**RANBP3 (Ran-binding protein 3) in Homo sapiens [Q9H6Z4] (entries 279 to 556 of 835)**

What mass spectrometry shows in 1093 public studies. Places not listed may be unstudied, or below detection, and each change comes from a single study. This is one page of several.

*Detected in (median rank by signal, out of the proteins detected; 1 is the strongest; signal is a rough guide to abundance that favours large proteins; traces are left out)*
- brain endothelial cells: rank 2200 of 8500 (1 study)
- WM239A cells: rank 2000 of 7200 (1 study)
- epithelial cells: rank 1300 of 2900 (1 study)
- tonsil: rank 1700 of 5000 (1 study)
- MDA-MB-231 cells: rank 1700 of 4700 (34 studies, middle half 1100 to 1800)
- HepAD38 cells: rank 1600 of 4400 (1 study)
- glioblastoma stem cells: rank 1400 of 3400 (1 study)
- luminal progenitor cells: rank 1800 of 5800 (1 study)
- SK-N-SH cells: rank 1400 of 3300 (1 study)
- mammary epithelial and breast cancer cell lines: rank 1600 of 4300 (1 study)
- pericytes (Homo sapiens with Human immunodeficiency virus 1 with Severe acute respiratory syndrome coronavirus 2): rank 2000 of 6500 (1 study)
- AsPC-1 cells: rank 1800 of 5300 (2 studies, 1500 to 2100)
- Caco-2 cells (Homo sapiens with Severe acute respiratory syndrome coronavirus 2): rank 1700 of 5100 (4 studies, 1500 to 2700)
- pericytes (Homo sapiens with Severe acute respiratory syndrome coronavirus 2): rank 2000 of 6500 (1 study)
- activated CD4+ T cells: rank 1400 of 3400 (1 study)
- aortic endothelial cells: rank 2300 of 8600 (1 study)
- CCRF-CEM cells: rank 1500 of 3600 (1 study)
- LOUCY cells: rank 1500 of 3600 (1 study)
- OCI cells: rank 1300 of 2900 (1 study)
- HBEC3-KT cells: rank 1700 of 4600 (1 study)
- HFFF2 cells (Homo sapiens with Human betaherpesvirus 5): rank 2000 of 6800 (1 study)
- PL-21 cells: rank 1900 of 5700 (1 study)
- BLM cells: rank 2200 of 7700 (1 study)
- H460 cells: rank 1700 of 4800 (2 studies)
- liver endothelial cells: rank 2300 of 8400 (1 study)
- cardiac endothelial cells: rank 2300 of 8400 (1 study)
- AGS cells: rank 1800 of 5300 (3 studies, 1500 to 2100)
- HK-2 cells (Homo sapiens with Severe acute respiratory syndrome coronavirus 2): rank 1600 of 4300 (1 study)
- mesenchymal stem cells: rank 2100 of 6900 (2 studies, 1900 to 2200)
- Huh7 cells (Homo sapiens with MERS coronavirus): rank 2100 of 6900 (1 study)
- 22Rv1 cells: rank 1800 of 5000 (8 studies, middle half 1600 to 2100)
- KGN cells: rank 1600 of 4100 (3 studies, 900 to 1900)
- SUP-T1 cells: rank 1400 of 3100 (1 study)
- THP-1 macrophages: rank 1800 of 4800 (8 studies, middle half 1600 to 1900)
- AC16 cells: rank 2000 of 6500 (2 studies, 1500 to 2600)
- CD34+ bone marrow cells: rank 1600 of 4100 (1 study)
- T47D cells: rank 1700 of 4800 (7 studies, 1400 to 2700)
- brainstem organoids: rank 1400 of 3000 (1 study)
- COR-L24 cells: rank 2300 of 8500 (1 study)
- HFF-1 cells: rank 1900 of 5400 (3 studies, 1500 to 1900)
- UM-UC-3 cells: rank 1600 of 4100 (2 studies, 1200 to 2100)
- fibroblasts: rank 2100 of 6800 (5 studies, 2000 to 2700)
- brain microvascular endothelial cells: rank 1800 of 4900 (5 studies, 1600 to 2800)
- HLE-B3 cells: rank 1700 of 4600 (1 study)
- OVSAHO cells: rank 1800 of 5000 (1 study)
- embryoid bodies: rank 2200 of 7200 (1 study)
- A549 cells (Homo sapiens with Influenza A virus): rank 2200 of 7100 (4 studies, 1500 to 2800)
- A549 cells (Homo sapiens with Influenza B virus): rank 1900 of 5300 (1 study)
- kidney endothelial cells: rank 2400 of 8500 (1 study)
- MDA-MB-468 cells: rank 2000 of 6200 (4 studies, 1800 to 2800)
- RPTEC/TERT1 cells: rank 1500 of 3300 (2 studies, 1100 to 1900)
- U2OS cells: rank 1900 of 5400 (17 studies, middle half 1600 to 2300)
- ECRF24 cells: rank 1500 of 3300 (1 study)
- A549 cells: rank 2100 of 6300 (26 studies, middle half 1700 to 2500)
- melanoma: rank 2200 of 7300 (3 studies, 1200 to 2200)
- cortical organoids: rank 1800 of 4900 (4 studies, 1400 to 2600)
- DLD-1 cells: rank 1700 of 4200 (8 studies, middle half 1600 to 1800)
- kidney organoids: rank 1600 of 3800 (2 studies, 1300 to 2000)
- kidney tubulointerstitium: rank 2100 of 6800 (1 study)
- peripheral blood leukemia cells: rank 2000 of 5600 (3 studies, 1900 to 2300)
- A549 cells (Homo sapiens with Severe acute respiratory syndrome coronavirus 2): rank 1800 of 4500 (3 studies, 1200 to 2200)
- IMR-90 cells: rank 2300 of 7500 (1 study)
- pericytes: rank 2100 of 6500 (1 study)
- bladder cancer cell lines: rank 1800 of 4900 (1 study)
- ChiPS4 cells: rank 1600 of 3900 (1 study)
- lung endothelial cells: rank 2400 of 8500 (1 study)
- BT-474 cells: rank 2000 of 5800 (4 studies, 1500 to 2500)
- umbilical vein endothelial cells: rank 1900 of 5400 (5 studies, 1300 to 2000)
- SW1463 cells: rank 2400 of 8600 (1 study)
- stem cell-derived cardiomyocyte aggregates: rank 1700 of 4000 (1 study)
- C3A cells: rank 1600 of 3400 (1 study)
- synovial membrane: rank 2200 of 7000 (1 study)
- 1BR3-hTERT cells: rank 2300 of 7400 (1 study)
- A549 cells (Homo sapiens with Human adenovirus C serotype 5): rank 2000 of 5600 (1 study)
- blood outgrowth endothelial cells: rank 2400 of 8300 (1 study)
- pancreatic cancer cells: rank 2100 of 6300 (3 studies, 1300 to 2300)
- pancreatic duct-like organoids: rank 1900 of 5200 (2 studies, 1700 to 2100)
- HFFF2 cells: rank 2200 of 6700 (1 study)
- LM3 cells: rank 1900 of 5300 (1 study)
- RC-K8 cells: rank 2400 of 7800 (1 study)
- U251 cells: rank 2000 of 5400 (3 studies, 1400 to 2000)
- LUHMES cells: rank 1800 of 4700 (2 studies, 1600 to 2000)
- heart left ventricle: rank 2200 of 6800 (2 studies, 2000 to 2400)
- H1975 cells: rank 1500 of 3000 (1 study)
- HFF-1 cells (Homo sapiens with Monkeypox virus): rank 1500 of 3000 (1 study)
- A375R cells: rank 2000 of 5600 (1 study)
- CaOV3 cells: rank 1900 of 5000 (1 study)
- OCI-Ly1 cells: rank 2400 of 7900 (1 study)
- skull bone marrow: rank 1800 of 4300 (1 study)
- anterior lens capsule: rank 2000 of 5500 (1 study)
- 293T cells: rank 2000 of 5400 (2 studies, 1200 to 2700)
- WPMY-1 cells: rank 1500 of 3100 (1 study)
- N/TERT keratinocytes: rank 1800 of 4700 (1 study)
- NCI-H2030 cells: rank 2000 of 5600 (2 studies, 1800 to 2300)
- prostate tumor orthograft (Homo sapiens with Mus musculus): rank 1500 of 3000 (1 study)
- SU.86.86 cells: rank 2400 of 7900 (1 study)
- iPSC-derived astrocytes (Homo sapiens with JC polyomavirus): rank 2400 of 7600 (1 study)
- OKF6/TERT1 cells: rank 1700 of 4100 (1 study)
- SUIT-2 cells: rank 1400 of 2500 (1 study)
- bronchial epithelial cells (Homo sapiens with Severe acute respiratory syndrome coronavirus 2): rank 2000 of 5400 (1 study)
- OMM2.5 cells: rank 1600 of 3400 (1 study)
- kidney tubular epithelial cells: rank 2600 of 9200 (1 study)
- KG-1 cells: rank 2100 of 6000 (1 study)
- brain organoids (Homo sapiens with Oropouche virus): rank 2000 of 5200 (1 study)
- coronary artery endothelial cells: rank 1900 of 4700 (3 studies, 1400 to 2200)
- dermal fibroblasts: rank 2100 of 5700 (8 studies, middle half 1900 to 2600)
- cancer cell lines: rank 2300 of 6900 (2 studies, 1700 to 2800)
- esophagus: rank 1900 of 4600 (4 studies, 660 to 3400)
- Huh1 cells: rank 2100 of 5900 (2 studies)
- olfactory neuroepithelial cells: rank 1500 of 2900 (1 study)
- CHP-212 cells: rank 1200 of 1900 (1 study)
- LS1034 cells: rank 2400 of 7900 (1 study)
- bronchial epithelial cells (Homo sapiens with Severe acute respiratory syndrome-related coronavirus): rank 2000 of 5400 (1 study)
- A549-hACE2 cells (Homo sapiens with Severe acute respiratory syndrome coronavirus 2): rank 2300 of 6700 (1 study)
- HPNE cells: rank 1900 of 4900 (1 study)
- dental pulp stem cells: rank 1800 of 4400 (1 study)
- Burkitt lymphoma tumor: rank 1900 of 4900 (1 study)
- skin: rank 1700 of 3700 (5 studies, 1300 to 2500)
- iPSC-derived neurons: rank 2300 of 6800 (6 studies, 890 to 3500)
- HaCaT cells: rank 1900 of 4900 (6 studies, 720 to 2700)
- cytotrophoblast progenitor cells: rank 1500 of 2900 (1 study)
- cultured adipocytes: rank 2200 of 6000 (1 study)
- cerebral organoids: rank 2100 of 5700 (8 studies, middle half 1400 to 2400)
- 2102Ep cells: rank 1600 of 3200 (1 study)
- THP-1 cells (Homo sapiens with Semliki Forest virus): rank 2000 of 4900 (1 study)
- colorectal tumor: rank 2000 of 5100 (4 studies, 1400 to 3100)
- SKM-1 cells: rank 2200 of 6000 (1 study)
- CD4+ CAR-T cells: rank 2000 of 5100 (1 study)
- A549-hACE2 cells: rank 2300 of 6700 (1 study)
- skin tumor: rank 2300 of 6500 (1 study)
- SK-N-BE(2)-C cells: rank 1900 of 4700 (1 study)
- CD8+ T cells: rank 1400 of 2600 (3 studies, 1200 to 1500)
- RPE1 cells: rank 1700 of 3800 (4 studies, 1600 to 2000)
- bone marrow leukemic blasts: rank 1300 of 2200 (1 study)
- glioblastoma tumor: rank 1600 of 3100 (1 study)
- HMC3 cells: rank 2600 of 8100 (2 studies, 2300 to 2800)
- MUTZ-3 cells: rank 1800 of 4200 (1 study)
- metastatic pancreatic ductal adenocarcinoma tumor: rank 2400 of 7000 (1 study)
- subcutaneous adipose tissue: rank 2000 of 4800 (2 studies, 1800 to 2100)
- nasal epithelium ALI culture: rank 1900 of 4300 (1 study)
- ME-1 cells: rank 2200 of 5800 (1 study)
- HPDE cells: rank 1400 of 2500 (1 study)
- epidermis: rank 1500 of 2600 (1 study)
- OCI-AML3 cells: rank 2000 of 5100 (2 studies, 1800 to 2300)
- Caco-2 cells: rank 2100 of 5200 (5 studies, 860 to 2800)
- A549-ACE2 cells: rank 2200 of 5700 (3 studies, 1700 to 2900)
- Huh7 xenograft tumor (Homo sapiens with Mus musculus): rank 1900 of 4400 (1 study)
- MM6 cells: rank 2200 of 5900 (1 study)
- limbal epithelial stem cells: rank 1900 of 4100 (1 study)
- KYSE-270 cells: rank 2600 of 8300 (1 study)
- Ishikawa cells: rank 2100 of 5400 (2 studies, 1600 to 2600)
- keratinocytes: rank 1900 of 4100 (4 studies, 1500 to 2700)
- RS4;11 cells: rank 2200 of 5800 (1 study)
- nasal epithelium ALI culture (Homo sapiens with Severe acute respiratory syndrome coronavirus 2): rank 1900 of 4300 (1 study)
- HPB-ALL cells: rank 1700 of 3200 (1 study)
- EBC-1 cells: rank 2100 of 5000 (2 studies, 1900 to 2200)
- trophectoderm stem cells: rank 1600 of 3000 (1 study)
- HFFF-TERT fibroblasts (Homo sapiens with human cytomegalovirus): rank 2200 of 5800 (1 study)
- A549-ACE2 cells (Homo sapiens with Severe acute respiratory syndrome coronavirus 2): rank 2200 of 5700 (3 studies, 1700 to 2900)
- trophoblast stem cells: rank 2100 of 5200 (2 studies, 2000 to 2300)
- HT-1080 cells: rank 2000 of 4600 (4 studies, 1000 to 2200)
- LNCaP-abl cells: rank 1300 of 1900 (1 study)
- skin fibroblasts: rank 1900 of 4100 (7 studies, 1200 to 3400)
- MAST109 cells: rank 2800 of 8700 (1 study)
- MelJuSo cells: rank 2100 of 5000 (2 studies, 1600 to 2600)
- low-density neutrophils: rank 1700 of 3200 (1 study)
- pluripotent stem cell-derived neurons: rank 1900 of 4100 (1 study)
- 293T cells (Homo sapiens with Severe acute respiratory syndrome coronavirus 2): rank 2600 of 7600 (1 study)
- C-28/I2 cells: rank 1800 of 3800 (1 study)
- A549-ACE2 cells (Homo sapiens with Severe acute respiratory syndrome-related coronavirus): rank 2200 of 5700 (1 study)
- stratum corneum: rank 1800 of 3500 (1 study)
- HEK293T cells (Homo sapiens with Severe acute respiratory syndrome coronavirus 2): rank 2200 of 5200 (1 study)
- dermal lymphatic endothelial cells: rank 2000 of 4600 (1 study)
- iPSC-derived microglia: rank 2400 of 6700 (2 studies, 1900 to 3000)
- honeycomb cyst airway: rank 1800 of 3500 (1 study)
- cerebellum: rank 1800 of 3700 (2 studies, 1800 to 1900)
- jejunal enteroids: rank 2500 of 6700 (1 study)
- cardiac organoids: rank 2200 of 5200 (2 studies, 2100 to 2200)
- A431/CCKBR cells: rank 1800 of 3500 (1 study)
- hepatic progenitor cells: rank 1800 of 3400 (1 study)
- DAOY cells: rank 2300 of 5900 (2 studies, 1800 to 2900)
- iPSC-derived myoblasts: rank 2300 of 5700 (1 study)
- SGBS preadipocytes: rank 1600 of 2600 (1 study)
- iPSC-derived cortical neurons: rank 2300 of 5500 (2 studies, 2100 to 2400)
- monocyte-derived macrophages: rank 2300 of 5700 (6 studies, 1700 to 3400)
- H441 cells: rank 2700 of 7600 (3 studies, 1900 to 3900)
- U1 cells (Homo sapiens with Human immunodeficiency virus 1): rank 2500 of 6400 (1 study)
- BxPC-3 cells: rank 1500 of 2400 (1 study)
- PLB-985 cells: rank 2400 of 5900 (1 study)
- WM-266-4 cells: rank 1500 of 2500 (1 study)
- KCNR cells: rank 2900 of 8700 (1 study)
- MDA-MB-435 cells: rank 1400 of 2000 (1 study)
- SIG-M5 cells: rank 2400 of 5800 (1 study)
- frontal lobe: rank 1700 of 3000 (1 study)
- fibroblasts (Homo sapiens with Murine respirovirus): rank 2700 of 7300 (1 study)
- monocyte-derived mature dendritic cells: rank 1900 of 3900 (1 study)
- endothelial cells: rank 2000 of 4300 (1 study)
- mature monocyte-derived dendritic cells (Homo sapiens with human herpesvirus 1): rank 1900 of 3800 (1 study)
- NCI-H292 cells: rank 1400 of 2000 (1 study)
- granulosa cells: rank 2000 of 4000 (4 studies, 1500 to 2200)
- colon submucosa/wall: rank 1700 of 3000 (1 study)
- Mast97 cells: rank 2900 of 8700 (1 study)
- mature monocyte-derived dendritic cells: rank 1900 of 3800 (1 study)
- astrocytes: rank 2000 of 4000 (2 studies, 1100 to 2800)
- cancer-associated fibroblasts: rank 2600 of 6700 (2 studies, 2000 to 3100)
- choroid plexus organoids: rank 2500 of 6300 (1 study)
- GAMG cells: rank 2600 of 7000 (2 studies, 1800 to 3400)
- colon: rank 2200 of 4800 (3 studies, 1200 to 3200)
- pelvis bone marrow: rank 2300 of 5500 (1 study)
- OE19 cells: rank 1800 of 3200 (1 study)
- monocyte-derived mature dendritic cells (Homo sapiens with Human alphaherpesvirus 2): rank 2000 of 3900 (1 study)
- monocytes: rank 1800 of 3400 (2 studies, 1800 to 1900)
- midbrain organoids: rank 2100 of 4400 (2 studies, 1600 to 2600)
- RMG-1 cells: rank 1600 of 2500 (1 study)
- OE33 cells: rank 2100 of 4600 (2 studies, 2100 to 2200)
- bone marrow mesenchymal stem cells: rank 2300 of 5500 (2 studies, 2000 to 2700)
- PANC-1 and stellate cell co-culture: rank 1500 of 2200 (1 study)
- HD-MB03 cells: rank 2100 of 4300 (2 studies, 1900 to 2300)
- neuroepithelial stem cells: rank 1800 of 3200 (1 study)
- OCI-AML2 cells: rank 2500 of 6100 (1 study)
- exocrine pancreas parenchyma: rank 2500 of 5900 (1 study)
- monocyte-derived mature dendritic cells (Homo sapiens with Human alphaherpesvirus 1): rank 2000 of 3900 (1 study)
- myocardium: rank 2500 of 6000 (1 study)
- ML-2 cells: rank 2500 of 5800 (1 study)
- thyroid gland: rank 2100 of 4100 (2 studies, 2000 to 2200)
- MKN cells: rank 1500 of 2200 (1 study)
- KMS-34 cells: rank 2200 of 4700 (1 study)
- hippocampal graft (Homo sapiens with Mus musculus): rank 2800 of 7600 (1 study)
- podocytes: rank 1700 of 2900 (1 study)
- olfactory mucosa: rank 1900 of 3300 (1 study)
- transplanted colon organoids: rank 2200 of 4700 (1 study)
- Calu-3 cells (Homo sapiens with Severe acute respiratory syndrome coronavirus 2): rank 2800 of 7400 (4 studies, 2300 to 3200)
- peripheral blood AML blasts: rank 2400 of 5500 (1 study)
- epidermis of skin equivalent: rank 2000 of 3700 (1 study)
- BT-20 cells: rank 2500 of 6000 (2 studies, 2100 to 3000)
- patient-derived tumoroids: rank 2700 of 6600 (1 study)
- iPSC-derived astrocytes: rank 2700 of 6900 (2 studies, 2300 to 3200)
- Hs 766T cells: rank 1700 of 2700 (1 study)
- HUVEC-CS cells: rank 2500 of 5900 (1 study)
- colon mucosa: rank 2200 of 4200 (3 studies, 1700 to 2600)
- C1R cells: rank 1600 of 2200 (1 study)
- dermal microvascular endothelial cells: rank 2700 of 6700 (2 studies, 1400 to 4000)
- articular chondrocytes: rank 2800 of 7200 (1 study)
- dentate gyrus: rank 2300 of 4900 (1 study)
- LNCaP AI cells: rank 2700 of 6700 (1 study)
- MCF-7 cells: rank 2600 of 5900 (23 studies, middle half 2000 to 3100)
- left ventricle: rank 2600 of 6200 (3 studies, 1600 to 3300)
- dorsolateral prefrontal cortex: rank 1800 of 2800 (1 study)
- Huh7 cells (Homo sapiens with Severe acute respiratory syndrome coronavirus 2): rank 2600 of 5900 (2 studies, 1800 to 3400)
- adrenal gland: rank 2800 of 6900 (2 studies, 2400 to 3200)
- mature monocyte-derived dendritic cells (Homo sapiens with human herpesvirus 2): rank 2100 of 3800 (1 study)
- microglia: rank 2800 of 7200 (1 study)
- iPSC-derived cardiac cells: rank 2800 of 6800 (1 study)
- neutrophils: rank 1900 of 3100 (4 studies, 1200 to 2600)
- bronchial epithelial cells: rank 2300 of 4600 (2 studies, 2000 to 2600)
- cerebral cortex: rank 2500 of 5600 (3 studies, 2400 to 3600)
- urothelial tumoroids: rank 2100 of 3800 (1 study)
- NCI-H23 cells: rank 2600 of 6100 (2 studies, 2400 to 2900)
- breast: rank 2800 of 6600 (2 studies, 1800 to 3700)
- iris: rank 1800 of 2800 (1 study)
- UMRC-2 cells: rank 1700 of 2400 (1 study)
- NCI-H1650 cells: rank 2000 of 3300 (1 study)
- thoracic aorta: rank 2800 of 6800 (1 study)
- H1792 cells: rank 1800 of 2900 (1 study)
- induced hepatocytes: rank 2600 of 5900 (1 study)
- paraganglioma: rank 2000 of 3500 (1 study)
- liver metastasis: rank 2900 of 7000 (1 study)
- internal thoracic artery endothelial cells: rank 1900 of 3000 (1 study)
- HSC-6 cells: rank 2000 of 3200 (1 study)
- OVCAR-3 cells: rank 3200 of 8700 (2 studies, 1600 to 4800)
- UPMM3 cells: rank 2000 of 3200 (1 study)
- IMR-32 cells: rank 1900 of 3200 (1 study)
- synovial fibroblasts: rank 2700 of 6000 (1 study)
- urothelial tumor cells: rank 2100 of 3700 (1 study)
- frontal cortex: rank 2600 of 5500 (2 studies, 1800 to 3400)
- KM12 cells: rank 2600 of 5500 (2 studies, 2300 to 2900)
- HEL92.1.7 cells: rank 2700 of 5800 (1 study)
- breast tumor: rank 2300 of 4400 (6 studies, 1500 to 3200)